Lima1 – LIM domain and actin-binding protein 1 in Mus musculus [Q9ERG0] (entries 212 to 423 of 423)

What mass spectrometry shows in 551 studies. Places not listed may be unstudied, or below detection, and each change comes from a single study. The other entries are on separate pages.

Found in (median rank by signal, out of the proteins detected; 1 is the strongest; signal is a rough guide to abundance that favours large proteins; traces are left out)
- right atrium; no. 2900 of 5500 (2 studies, 2200 to 3500)
- MIN6 cells; no. 3700 of 8300 (1 study)
- quadriceps muscle; no. 2600 of 4000 (1 study)
- RAW264.7 cells; no. 2900 of 4900 (3 studies, 270 to 3300)
- bone marrow inflammatory monocytes; no. 3400 of 6700 (1 study)
- leukemia stem cells; no. 3300 of 6100 (2 studies, 1500 to 5100)
- cardiomyocytes; no. 3200 of 5800 (2 studies, 2800 to 3600)
- cerebral cortex; no. 3400 of 6500 (6 studies, 1300 to 3800)
- spermatocytes; no. 3600 of 7000 (1 study)
- sperm; no. 2900 of 4600 (2 studies, 2700 to 3100)
- Ba/F3 cells; no. 3200 of 5300 (2 studies, 2600 to 3700)
- peritoneal exudate cells; no. 3000 of 4700 (1 study)
- peritoneal mast cells; no. 3000 of 4700 (1 study)
- cortical cultures; no. 2800 of 4200 (1 study)
- retinal progenitor cells; no. 3000 of 4700 (1 study)
- right ventricle; no. 3100 of 4900 (2 studies, 2800 to 3500)
- femur; no. 3600 of 6200 (1 study)
- prefrontal cortex; no. 3700 of 6400 (1 study)
- hippocampal neurons; no. 4000 of 7300 (2 studies, 3600 to 4500)
- left ventricle; no. 3300 of 5000 (2 studies, 2900 to 3700)
- hippocampus; no. 3700 of 6000 (7 studies, 940 to 4900)
- peritoneal macrophages; no. 4000 of 6800 (1 study)
- blood myeloid cells; no. 3700 of 6000 (1 study)
- cerebellum; no. 3900 of 6600 (3 studies, 3500 to 3900)
- striatum; no. 4500 of 7800 (3 studies, 3100 to 4900)
- forearm bone; no. 4200 of 6400 (1 study)
- thalamus; no. 4900 of 8800 (1 study)
- pelvis; no. 4100 of 6100 (1 study)
- adipose tissue; no. 4400 of 6500 (1 study)

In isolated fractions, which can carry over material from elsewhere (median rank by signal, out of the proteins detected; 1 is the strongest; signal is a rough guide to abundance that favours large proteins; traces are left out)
- C2C12 cells, nucleus; no. 31 of 5800 (1 study)
- GT1-7 cells, mitochondria; no. 59 of 3400 (1 study)
- embryonic stem cells, mitotic chromosomes; no. 170 of 3100 (1 study)
- intestinal organoids, mitochondria; no. 220 of 2700 (1 study)
- prostate dorsolateral lobe, extracellular matrix; no. 150 of 1200 (1 study)
- MH-S cells, extracellular vesicles; no. 310 of 4300 (1 study)
- iKras PDAC cells, OOPS organic phase; no. 250 of 2600 (1 study)
- liver, post-nuclear supernatant; no. 350 of 3800 (1 study)
- macrophages, ribosomes; no. 220 of 1400 (1 study)
- GT1-7 cells, light organelle pellet; no. 350 of 3500 (1 study)
- embryonic stem cells, nucleus; no. 400 of 4200 (3 studies, 150 to 1200)
- lung, nuclear extract; no. 590 of 7400 (1 study)
- kidney, nuclear extract; no. 640 of 7200 (1 study)
- neocortex, 80S ribosomes; no. 360 of 2200 (1 study)
- iKras PDAC cells, RNA-bound proteins (OOPS interface); no. 380 of 2200 (1 study)
- intestine, integral membranes; no. 360 of 1900 (1 study)
- liver, nuclear extract; no. 670 of 6500 (1 study)
- fibroblasts, culture medium; no. 390 of 1900 (2 studies, 340 to 430)
- liver, mitochondria; no. 400 of 2000 (1 study)
- embryonic stem cells, nuclear extract; no. 480 of 2700 (1 study)
- 9091 pancreatic cancer cells, culture medium; no. 490 of 2700 (1 study)
- E0771 LM2 cells, plasma membrane; no. 550 of 3300 (1 study)
- embryonic stem cells, acid-extracted histones; no. 330 of 1200 (1 study)
- brain endothelial cells, culture medium; no. 460 of 2000 (1 study)
- pluripotent stem cells, chromatin; no. 820 of 5600 (1 study)
- hepatic stellate cells, membranes; no. 720 of 3900 (1 study)
- spleen, integral membranes; no. 570 of 2200 (1 study)
- primary hepatocytes, culture medium; no. 680 of 2900 (1 study)
- retina photoreceptor segments, photoreceptor segments; no. 720 of 3000 (1 study)
- primary hepatocytes, insoluble fraction; no. 610 of 2200 (1 study)
- J774 macrophages, light membranes; no. 770 of 3100 (1 study)
- RAW264.7 cells, phagosomes; no. 740 of 2800 (1 study)
- cancer-associated fibroblasts, culture medium; no. 850 of 3400 (1 study)
- stem cells, chromatin; no. 960 of 4300 (1 study)
- primary myoblasts, cytoplasm; no. 920 of 3800 (1 study)
- mesothelial cells, cytosol; no. 1000 of 4200 (1 study)
- retina outer nuclear layer, outer nuclear layer; no. 920 of 3200 (1 study)
- brain endothelial cells, extracellular vesicles; no. 1200 of 4900 (1 study)
- C2C12 cells, cytoplasm; no. 1500 of 6900 (1 study)
- liver, cytoplasm; no. 1600 of 6600 (1 study)
- brain microvessels, microvascular fragments; no. 1900 of 9100 (1 study)
- mesothelial cells, membranes; no. 1600 of 6000 (1 study)
- gonadal white adipocytes, culture medium; no. 1700 of 6900 (1 study)
- small intestinal epithelial cells, membranes; no. 1800 of 6400 (1 study)

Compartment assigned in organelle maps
- actin-binding proteins; cortical neurons
- plasma membrane; liver

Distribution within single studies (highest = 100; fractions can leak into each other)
- mesangial cells 100, glomerular endothelial cells 49, podocytes 18
- liver 100, kidney 92, brain 23
- blastocyst 100, 8-cell embryo 39, 4-cell embryo 32, morula 29
- BV-2 cells 100, cultured microglia 98, microglia 44
- liver 100, kidney 93, brain 35
- large intestine 100, small intestine 91, stomach 78, liver 74, down to brain 13
- sciatic nerve 100, paw skin 36, dorsal root ganglion 29, dorsal spinal cord 11
- fractions of neural stem cells: nucleus 100, whole 58, cytosol 49
- olfactory bulb 100, cerebellum 66, tectum 56, septum 54, down to striatum 44
- fractions of 4T1 cells: blebbisomes 100, large extracellular vesicles 97, 2800 g pellet 40, small extracellular vesicles 31, down to motile vesicles 30

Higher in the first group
- mouse 661W photoreceptor-derived cells; 50 uM H2O2 for 12 h vs untreated: 1.5-fold (n=3)
- blastocysts from C57BL/6J female x PWK/PhJ male mice, cultured in vitro from 8-cell embryos vs full-grown oocytes of C57BL/6J female mice; blastocyst vs full-grown oocyte: quantified only in Blastocyst (n=2)
- single pre-implantation mouse embryos; mTOR inhibitor (5 days) vs normal E4.5: 1.5-fold (n=4)
- cultured Kras-driven mouse cancer cells (PMXS vector control line); 24 h starvation vs untreated: 1.4-fold (n=3)
- cultured Kras-driven mouse cancer cells (PMXS vector control line); interferon gamma vs untreated: 1.4-fold (n=3)
- cortex of E15.5 mouse embryos; Yamanaka factor induction (i4F-NES) vs control: 2.2-fold (n=4)
- 46C mouse embryonic stem cells; 2i + LIF medium vs serum + LIF medium: 1.6-fold (n=2)
- mouse E14 embryonic stem cells; mTOR inhibitor (48 h) vs untreated: 2.2-fold (n=3)
- epididymal visceral white adipose tissue of mice; 4 weeks high-fat diet then 4 weeks chow vs 8 weeks regular chow: 2.5-fold (n=5)
- medium conditioned for 24 h by gonadal white adipose tissue adipocytes from high-fat-diet-fed mice; medium from Atg7 knockout adipocytes vs medium from wild type adipocytes, both on high-fat diet: 1.6-fold (n=4)
- hearts of mice; AAV wild-type Rbm20 vs PBS, in wild-type mice: 1.3-fold (n=4)
- immortalized adult-derived mouse microglial (IMG) cells; LPS (24 h) vs untreated, in Kdm5b knockout cells: 1.5-fold (n=3)
- kidney of adult mice; unilateral ureteral obstruction vs sham operation: 32-fold (n=5)
- Lin-negative leukemia stem cells sorted from spleens of leukemic mice; Slc6a6 (TauT) knockout vs wild type: 1.9-fold (n=5)
- livers of adult female mice after 24 h fasting; hepatocyte Tsc1 knockout vs wild type: 1.3-fold (n=4)
- livers of adult female mice after 24 h fasting; hepatocyte Tsc1 knockout with RagA GTP vs wild type: 1.5-fold (n=4)
- cytoplasmic fraction of livers from 3-month-old C57BL/6 mice; p62 T352A knock-in vs p62 wild type, both with hepatocyte Atg7 knockout: 1.9-fold
- cytoplasmic fraction of livers from 3-month-old C57BL/6 mice; hepatocyte Atg7 knockout with p62 T352A vs control: 2.1-fold
- matrix vesicles isolated from extracellular matrix of MC3T3-E1 mouse osteoblast cultures; day 21 vs day 7 of osteogenic differentiation: 1.4-fold (n=3)
- primary myoblasts isolated from mouse gastrocnemius muscle and expanded in culture; ERK inhibitor (24 h) vs DMSO: 3.8-fold (n=3)
- right ventricle of mice; Pkp2 conditional knockout vs control: 1.6-fold (n=5)
- right ventricle of adult mice; high-fat diet, L-NAME and chronic hypoxia vs standard chow diet: 1.8-fold (n=4)
- right ventricle of adult mice; chronic hypoxia vs standard chow diet (normoxia): 1.6-fold (n=4)
- sorted male germ cells from mouse testis; early diplotene vs late pachytene spermatocytes: 12-fold (n=3)
- superior mesenteric artery of 14-week-old mice; smooth muscle-specific LRP1 knockout vs wild type: 2.2-fold (n=4)

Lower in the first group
- cerebellar synaptosomes of postnatal day 14 mice; Cstb knockout vs wild type: 1.7-fold (n=5)
- mouse embryonic fibroblasts and early iPSC colonies during reprogramming with Yamanaka factors; day 3 vs day 0 of reprogramming, wild-type: 3.5-fold (n=3)
- mouse embryonic fibroblasts and early iPSC colonies during reprogramming with Yamanaka factors; day 3 vs day 0 of reprogramming, CYLD-deficient: 3.3-fold (n=3)
- mouse embryonic stem cells (E14TG2a) differentiated towards epiblast-like cells; 24 h of epiblast-like cell induction vs untreated: 2-fold (n=4)
- mouse embryonic stem cells (E14TG2a) differentiated towards epiblast-like cells; 48 h of epiblast-like cell induction vs untreated: 3.4-fold (n=4)
- mouse embryonic stem cells (E14TG2a) differentiated towards epiblast-like cells; 72 h of epiblast-like cell induction vs untreated: 3.8-fold (n=4)
- mouse E14Tg2a embryonic stem cells; serum/LIF steady state vs 2iL ground state: 6-fold (n=3)
- mouse E14Tg2a embryonic stem cells; epiblast-like stem cells (72 h) vs 2iL ground state: 5.3-fold (n=3)
- mouse E14Tg2a embryonic stem cells; 2iL to serum/LIF for 1 day vs 2iL: 4.1-fold (n=3)
- mouse E14Tg2a embryonic stem cells; 2iL to serum/LIF for 3 days vs 2iL: 5.8-fold (n=3); this study has 3 more such comparisons
- epiblast-like cells differentiated for 48 h from mouse J1 embryonic stem cells vs naive mouse J1 embryonic stem cells cultured in 2i/LIF; epiblast-like cells (48 h differentiation) vs naive embryonic stem cells, both wild type: 3.1-fold (n=3)
- mouse embryonic stem cell-derived gastruloids; 48 h vs 0 h: 1.8-fold (n=3)
- mouse embryonic stem cell-derived gastruloids; 72 h vs 0 h: 1.7-fold (n=3)
- mouse embryonic stem cell-derived gastruloids; 96 h vs 0 h: 2.4-fold (n=3)
- mouse embryonic stem cell-derived gastruloids; 120 h vs 0 h: 2.6-fold (n=3)
- RNA-crosslinked protein interface fraction (OOPS) of mouse iKras pancreatic ductal adenocarcinoma cells; Kras G12D induction (doxycycline 24 h) vs uninduced: 2-fold (n=6)
- organic phase (non-RNA-bound) protein fraction (OOPS) of mouse iKras pancreatic ductal adenocarcinoma cells; Kras G12D induction (doxycycline 24 h) vs uninduced: 1.6-fold (n=8)
- cultured mouse keratinocytes co-cultured with dermal fibroblasts; Foxn1 overexpression vs GFP control, both in normoxia: 1.6-fold
- mitochondria isolated from liver of adult C3H/HeJ mice; DEN-induced tumor vs saline-treated liver: 1.6-fold (n=8)
- sorted male germ cells from mouse testis; early pachytene vs zygotene spermatocytes: 2-fold (n=3)

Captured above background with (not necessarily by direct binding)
- anti-GFP pull-downs from mouse CAD cells; GFP-Eps8 pull-down vs GFP alone, both untreated: quantified only in Eps8 untreated (n=5)
- anti-GFP pull-downs from mouse CAD cells; GFP-Eps8 pull-down vs GFP alone, both treated with 50 µM CK-666 for 1 h: quantified only in Eps8 CK-666 (n=5)
- anti-GR ChIP pull-downs from mouse embryonic fibroblasts; anti-GR pull-down vs IgG pull-down, in wild-type cells: 5.3-fold (n=3)
- anti-mAID pull-downs from nuclear extracts of mouse embryonic stem cells with endogenous BRD2-mAID-V5; BRD2 (anti-mAID) pull-down vs IgG control: quantified only in BRD2 pull-down (n=3)
- anti-HDAC6 pull-downs from mouse fibroblast cells; HDAC6 pull-down in wild-type vs HDAC6 knockout cells, both infected with influenza A virus: 30-fold (n=3)
- anti-HDAC6 pull-downs from mouse fibroblast cells; HDAC6 pull-down in wild-type vs HDAC6 knockout cells, both treated with MG132: 3.4-fold (n=3)
- streptavidin pull-downs of biotinylated proteins from mouse im-PSC-C2 pancreatic fibroblasts; BirA*-PDLIM5 proximity labelling vs BirA* control: 2.2-fold (n=3)
- streptavidin pull-downs of biotinylated proteins from mouse im-PSC-C2 pancreatic fibroblasts; BirA*-palladin proximity labelling vs BirA* control: 9.9-fold (n=3)
- streptavidin pull-downs of biotinylated proteins from mouse im-PSC-C2 pancreatic fibroblasts; BirA*-ponsin proximity labelling vs BirA* alone: 2.7-fold (n=3)
- anti-FLAG pull-downs from conditionally immortalized mouse podocytes (hsMPs) expressing 3XFLAG-tagged protein; 3XFLAG-YAP pull-down vs 3XFLAG-Ruby pull-down: quantified only in YAP bait (n=5)
- anti-FLAG pull-downs from conditionally immortalized mouse podocytes (hsMPs) expressing 3XFLAG-tagged protein; 3XFLAG-TAZ pull-down vs 3XFLAG-Ruby pull-down: quantified only in TAZ bait (n=5)
- anti-EED pull-downs from mouse trophoblast stem cells; EED pull-down from wild-type vs Eed knockout cells: 2.2-fold (n=3)

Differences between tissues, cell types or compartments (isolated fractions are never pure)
- extracellular vesicles from mouse 4T1 breast cancer cells; MoVes vs large EVs: 3.7-fold lower (n=3)
- Mus musculus; brain capillary fraction vs whole brain lysate: 4.3-fold higher (n=4)
- Mus musculus; isolated brain endothelial cells vs full brain tissue: 84-fold higher (n=4)
- Mus musculus; tuft cells vs secretory progenitors and deep crypt secretory cells: 2.5-fold higher (n=3)
- Mus musculus; GFP-positive interneurons vs GFP-negative cells, both sham: 4.4-fold higher (n=6)
- Mus musculus; dorsal spinal cord vs dorsal root ganglia: 2.6-fold lower (n=6)
- FACS-sorted cells from mouse embryonic stem cell-derived gastruloids; BFP-positive vs reporter-negative cells: 8.5-fold higher (n=3)
- FACS-sorted cells from mouse embryonic stem cell-derived gastruloids; GFP-positive vs reporter-negative cells: 1.7-fold lower (n=3)
- Mus musculus; kidney vs brain: 4-fold higher (n=2)
- Mus musculus; kidney vs brain: 2.6-fold higher (n=2)
- Mus musculus; liver vs brain: 4.4-fold higher (n=2)
- Mus musculus; liver vs brain: 2.9-fold higher (n=2)
- Mus musculus; lung vs kidney: quantified only in lung (n=3)
- Mus musculus membranes; lung vs liver: 3.3-fold higher (n=3)
- Mus musculus; mesangial cells vs endothelial cells: 2-fold higher (n=5)
- mouse neural stem cells; nucleus vs whole cell input: 1.7-fold higher (n=4)
- mouse neural stem cells; nucleus vs cytosol: 2-fold higher (n=4)
- Mus musculus; podocytes vs endothelial cells: 2.5-fold lower (n=5)
- Mus musculus; epithelial cell-enriched fraction vs whole jejunum tissue: 2-fold higher (n=9)
- soleus muscle of mice, dissected into parts; tendon vs central muscle: 6-fold higher (n=4)
- soleus muscle of mice, dissected into parts; tendon vs muscle-tendon junction: 2.2-fold higher (n=4)

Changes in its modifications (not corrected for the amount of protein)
- S15 phosphorylation (Q9ERG0): cortex of 4-6 week-old mice; TrkC D240A;D242A knock-in vs wild type: 1.5-fold higher (n=4)
- S15 phosphorylation (Q9ERG0): Erk1-knockout, Erk2-null mouse embryonic stem cells expressing analogue-sensitive Erk2 Q103A and inducible cRAF-ErT2; 4OHT induction of cRAF-ErT2 (2 h) vs non-induced, both with DMSO: 1.5-fold lower (n=3)
- S15 phosphorylation (Q9ERG0): mouse NMuMG mammary epithelial cells stably expressing the indicated construct; Fgfr2 lacking exon 18 fused to Bicc1 vs full-length Fgfr2 fused to Bicc1: 1.7-fold higher (n=3)
- S225 phosphorylation (Q9ERG0): mouse embryonic stem cells (E14TG2a) differentiated towards epiblast-like cells; 72 h of epiblast-like cell induction vs untreated: 3.2-fold lower (n=4)
- S225 phosphorylation (Q9ERG0): quiescent primary lung fibroblasts from mice, grown to confluence in culture; 450 mOsm/l medium vs 350 mOsm/l control, both at 37 °C: 1.5-fold higher (n=2)
- S360 phosphorylation (Q9ERG0): 3T3-L1 adipocytes differentiated in culture from fibroblasts; BCNU and auranofin (2 h) vs untreated, both stimulated with insulin: 1.6-fold higher (n=4)
- S360 phosphorylation (Q9ERG0): mouse 3T3-L1 adipocytes differentiated in culture; TNF vs untreated, both insulin-stimulated: 1.8-fold higher (n=4)
- S360 phosphorylation (Q9ERG0): mouse 3T3-L1 adipocytes differentiated in culture; TNF vs untreated, both unstimulated: 2-fold higher (n=4)
- S360 phosphorylation (Q9ERG0): mouse Ba/F3 cells expressing FLT3-ITD with the insertion in the juxtamembrane domain; quizartinib (24 h) vs untreated: 2.3-fold lower (n=4)
- S360 phosphorylation (Q9ERG0): mouse embryonic stem cells (E14TG2a) differentiated towards epiblast-like cells; 72 h of epiblast-like cell induction vs untreated: 4.1-fold lower (n=4)
- S367 phosphorylation (Q9ERG0): mouse embryonic stem cells (E14TG2a) differentiated towards epiblast-like cells; 24 h of epiblast-like cell induction vs untreated: 5.3-fold lower (n=4)
- S367 phosphorylation (Q9ERG0): mouse embryonic stem cells (E14TG2a) differentiated towards epiblast-like cells; 72 h of epiblast-like cell induction vs untreated: 4.8-fold lower (n=4)
- S371 phosphorylation (Q9ERG0): mouse Ba/F3 cells expressing FLT3-ITD with the insertion in the juxtamembrane domain; quizartinib (24 h) vs untreated: 1.8-fold lower (n=4)
- S372 phosphorylation (Q9ERG0): mouse 3T3-L1 adipocytes differentiated in culture; dexamethasone vs untreated, both insulin-stimulated: 2.1-fold lower (n=4)
- S372 phosphorylation (Q9ERG0): mouse 3T3-L1 adipocytes differentiated in culture; TNF vs untreated, both insulin-stimulated: 3.3-fold higher (n=4)
- S372 phosphorylation (Q9ERG0): mouse 3T3-L1 adipocytes differentiated in culture; TNF vs untreated, both unstimulated: 3.2-fold higher (n=4)
- S372 phosphorylation (Q9ERG0): mouse Ba/F3 pro-B cells expressing JAK2 V617F; MEK inhibitor vs DMSO: 20-fold higher (n=4)
- S467 phosphorylation (Q9ERG0): mouse 3T3-L1 adipocytes differentiated in culture; chronic insulin vs untreated, both insulin-stimulated: 1.5-fold higher (n=4)
- S467 phosphorylation (Q9ERG0): mouse 3T3-L1 adipocytes differentiated in culture; TNF vs untreated, both insulin-stimulated: 1.7-fold higher (n=4)
- S467 phosphorylation (Q9ERG0): mouse 3T3-L1 adipocytes differentiated in culture; TNF vs untreated, both unstimulated: 1.8-fold higher (n=4)
- S467 phosphorylation (Q9ERG0): mouse Ba/F3 pro-B cells expressing JAK2; JAK2 V617F vs wild-type JAK2, both untreated: 1.7-fold higher (n=4)
- S467 phosphorylation (Q9ERG0): mouse NIH3T3 cell clones stably expressing human Erk1; BVD-523 vs no inhibitor, wild-type Erk1, day 3: 2.5-fold lower (n=3)
- S485 phosphorylation (Q9ERG0): ULK1/ULK2 double knockout mouse embryonic fibroblasts; HBSS starvation (1 h) vs fed DMEM, in ULK1-re-expressing cells: 1.5-fold higher (n=5)
- S485 phosphorylation (Q9ERG0): mouse mammary tumour cells with a conditional p38a (Mapk14) allele, SILAC-labelled cultures, phosphopeptide-enriched; p38a deletion (4-hydroxytamoxifen) vs ethanol vehicle: 1.6-fold higher (n=7)
- S488 phosphorylation (Q9ERG0): mouse 3T3-L1 adipocytes differentiated in culture; TNF vs untreated, both unstimulated: 1.9-fold higher (n=4)
- S488 phosphorylation (Q9ERG0): hippocampus of adult male C57BL/6N mice; pilocarpine-induced status epilepticus vs mock treatment, both 4 h after, diazepam given to both: 1.4-fold higher (n=4)
- S488 phosphorylation (Q9ERG0): hippocampus of adult male C57BL/6N mice; pilocarpine-induced status epilepticus vs mock treatment, both 24 h after, diazepam given to both: 1.9-fold higher (n=4)
- S488 phosphorylation (Q9ERG0): quiescent primary lung fibroblasts from mice, grown to confluence in culture; 32 °C vs 37 °C, both in 350 mOsm/l medium: 1.7-fold higher (n=2)
- S488 phosphorylation (Q9ERG0): mouse mammary tumour cells with a conditional p38a (Mapk14) allele, SILAC-labelled cultures, phosphopeptide-enriched; p38a deletion (4-hydroxytamoxifen) vs ethanol vehicle: 1.6-fold higher (n=7)
- S488 phosphorylation (Q9ERG0): isogenic mouse Neuro-2a cells expressing human apoE; apoE4 vs apoE3 expression: 3.3-fold lower (n=3)
- S505 phosphorylation (Q9ERG0): ULK1/ULK2 double knockout mouse embryonic fibroblasts; human ULK1 re-expression vs vector control, both starved in HBSS: 11-fold higher (n=5)
- S505 phosphorylation (Q9ERG0): mouse embryonic fibroblast lysate immobilized on beads, on-bead in vitro kinase assay; wild-type ULK1 vs kinase-dead ULK1: 15-fold higher (n=3)
- S59 phosphorylation (Q9ERG0): mouse embryonic stem cells (E14TG2a) differentiated towards epiblast-like cells; 72 h of epiblast-like cell induction vs untreated: 3.7-fold lower (n=4)
- S602 phosphorylation (Q9ERG0): Erk1-knockout, Erk2-null mouse embryonic stem cells expressing analogue-sensitive Erk2 Q103A and inducible cRAF-ErT2; 4OHT induction of cRAF-ErT2 (2 h) vs non-induced, both with DMSO: 1.9-fold higher (n=3)
- S602 phosphorylation (Q9ERG0): Erk1-knockout, Erk2-null mouse embryonic stem cells expressing analogue-sensitive Erk2 Q103A and inducible cRAF-ErT2; 1-NM-PP1 vs DMSO pretreatment, both with 4OHT induction: 2.2-fold lower (n=3)
- S602 phosphorylation (Q9ERG0): mouse NIH3T3 cell clones stably expressing human Erk1; day 3 vs day 1 after plating, Erk1 R84H: 2.3-fold lower (n=3)
- S602 phosphorylation (Q9ERG0): mouse NIH3T3 cell clones stably expressing human Erk1; BVD-523 vs no inhibitor, Erk1 R84S, day 3: 2.2-fold lower (n=3)
- S607 phosphorylation (Q9ERG0): hippocampus of adult male C57BL/6N mice; pilocarpine-induced status epilepticus vs mock treatment, both 24 h after, diazepam given to both: 1.5-fold higher (n=4)
- S607 phosphorylation (Q9ERG0): liver of mice; long-acting glucagon analogue vs vehicle, chow diet: 1.9-fold lower (n=4)
- S607 phosphorylation (Q9ERG0): mouse NIH3T3 cell clones stably expressing human Erk1; day 3 vs day 1 after plating, Erk1 R84H: 2.5-fold lower (n=3)
- S70 phosphorylation (Q9ERG0): cortex of 4-6 week-old mice; TrkC D240A;D242A knock-in vs wild type: 1.4-fold higher (n=4)
- S735 phosphorylation (Q9ERG0): 3T3-L1 adipocytes differentiated in culture from fibroblasts; BCNU and auranofin (2 h) vs untreated, both without insulin: 4.2-fold higher (n=4)
- S735 phosphorylation (Q9ERG0): 3T3-L1 adipocytes differentiated in culture from fibroblasts; BCNU and auranofin (2 h) vs untreated, both stimulated with insulin: 4.3-fold higher (n=4)
- S735 phosphorylation (Q9ERG0): ULK1/ULK2 double knockout mouse embryonic fibroblasts; HBSS starvation (1 h) vs fed DMEM, in ULK1-re-expressing cells: 1.7-fold lower (n=5)
- S735 phosphorylation (Q9ERG0): mouse embryonic stem cells (E14TG2a) differentiated towards epiblast-like cells; 1 h of epiblast-like cell induction vs untreated: 7.9-fold lower (n=4)
- S735 phosphorylation (Q9ERG0): mouse embryonic stem cells (E14TG2a) differentiated towards epiblast-like cells; 24 h of epiblast-like cell induction vs untreated: 22-fold lower (n=4)
- S735 phosphorylation (Q9ERG0): quiescent primary lung fibroblasts from mice, grown to confluence in culture; 32 °C vs 37 °C, both in 350 mOsm/l medium: 2.1-fold lower (n=2)
- T597 phosphorylation (Q9ERG0): Erk1-knockout, Erk2-null mouse embryonic stem cells expressing analogue-sensitive Erk2 Q103A and inducible cRAF-ErT2; 4OHT induction of cRAF-ErT2 (2 h) vs non-induced, both with DMSO: 2.7-fold higher (n=3)
- T597 phosphorylation (Q9ERG0): Erk1-knockout, Erk2-null mouse embryonic stem cells expressing analogue-sensitive Erk2 Q103A and inducible cRAF-ErT2; 1-NM-PP1 vs DMSO pretreatment, both with 4OHT induction: 2.5-fold lower (n=3)